Title: Oryza sativa R40G2 Ricin B-like lectin R40G2

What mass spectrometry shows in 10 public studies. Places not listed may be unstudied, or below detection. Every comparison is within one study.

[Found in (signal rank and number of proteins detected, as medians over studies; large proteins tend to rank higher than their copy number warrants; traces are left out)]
- shoot | no. 120 of 4300 (1 study)
- shoot (Oryza sativa with Rhizoctonia solani) | no. 140 of 4300 (1 study)
- seed | no. 210 of 6000 (1 study)
- leaf (Oryza sativa with Schizotetranychus oryzae) | no. 92 of 510 (1 study)
- cultured cells | no. 210 of 1900 (1 study)
- leaf | no. 560 of 4500 (6 studies, 170 to 760)
- leaf (Oryza sativa with Magnaporthe oryzae) | no. 630 of 2300 (1 study)
- anther | no. 790 of 1700 (1 study)
- seedling | no. 2800 of 4200 (1 study)

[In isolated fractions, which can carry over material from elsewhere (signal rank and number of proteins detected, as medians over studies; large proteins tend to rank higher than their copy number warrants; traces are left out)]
- shoot, extracellular vesicles | no. 110 of 3900 (1 study)
- shoot, extracellular vesicles (Oryza sativa with Rhizoctonia solani) | no. 120 of 3300 (1 study)

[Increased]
- Schizotetranychus oryzae infestation vs control — leaves of greenhouse-grown Oryza sativa cv. Nipponbare plants — 2.2× (n=3)

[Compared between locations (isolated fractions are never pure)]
- seed vs leaf — Oryza sativa — 2.7× higher (n=3)